**PP_5477 (Uncharacterized protein) in Pseudomonas putida**

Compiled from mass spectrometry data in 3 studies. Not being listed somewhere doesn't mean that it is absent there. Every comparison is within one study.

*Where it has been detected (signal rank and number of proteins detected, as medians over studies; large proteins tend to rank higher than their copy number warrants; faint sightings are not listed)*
• cultured cells: no. 1500 of 2600 (3 studies, 1300 to 1800)

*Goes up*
• Pseudomonas putida KT2440 cells in early exponential growth; 30 mM NaF vs no NaF in PP_3125 deletion: 1.8x (n=3)
• Pseudomonas putida KT2440 cells in early exponential growth; 0.2 mM NaF vs no NaF in crcB deletion: 1.6x (n=3)